# SP_1160 lipoate-protein ligase in Streptococcus pneumoniae

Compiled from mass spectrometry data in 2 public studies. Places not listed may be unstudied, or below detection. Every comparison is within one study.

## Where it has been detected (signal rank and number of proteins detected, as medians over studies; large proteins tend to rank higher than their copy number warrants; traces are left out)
• cultured cells  rank 340 of 1100 (2 studies, 330 to 340)

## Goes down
• Streptococcus pneumoniae strain BHN100 cultured to exponential phase | in vivo-mimicking metal medium (IVM-CDM) vs standard CDM | 1.7× (n=3)
• Streptococcus pneumoniae strain BHN418 cultured to exponential phase | in vivo-mimicking metal medium (IVM-CDM) vs standard CDM | 1.7× (n=3)